**Glycine max GLYMA_16G073600 Enoyl reductase (ER) domain-containing protein [I1MLW9]**

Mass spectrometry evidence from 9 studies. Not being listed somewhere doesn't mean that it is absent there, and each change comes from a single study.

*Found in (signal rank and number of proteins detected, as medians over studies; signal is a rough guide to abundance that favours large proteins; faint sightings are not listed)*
root | rank 220 of 5500 (1 study)
leaf | rank 240 of 1800 (4 studies, 220 to 400)
seed | rank 500 of 3500 (1 study)
miso (microbial community with Glycine max) | rank 290 of 1200 (1 study)
radicle | rank 510 of 3100 (1 study)
alternative protein food | rank 620 of 4300 (1 study)
tofu | rank 390 of 1300 (1 study)
leaf (Glycine max with Tetranychus urticae) | rank 320 of 840 (1 study)
tempeh (microbial community with Glycine max) | rank 620 of 1100 (1 study)